hemD, Probable uroporphyrin-III C-methyltransferase HemD (Uroporphyrinogen III methylase) (Urogen III methylase) (SUMT) (Urogen III methylase) (UROM) in Mycobacterium tuberculosis

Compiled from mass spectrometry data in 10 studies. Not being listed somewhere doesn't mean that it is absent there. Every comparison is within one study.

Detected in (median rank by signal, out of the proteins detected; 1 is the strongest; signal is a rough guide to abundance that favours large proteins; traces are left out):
* cultured cells [no. 420 of 2100 (10 studies, middle half 370 to 740)]

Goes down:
* DETA/NO (20 h) vs untreated [Mycobacterium tuberculosis H37Rv cultured in Middlebrook 7H9 broth]: 1.8-fold (n=3)
* acid stress pH 4.5 vs pH 6.5 [cell lysate of Mycobacterium tuberculosis clinical isolate S169 cultures]: 3.5-fold (n=3)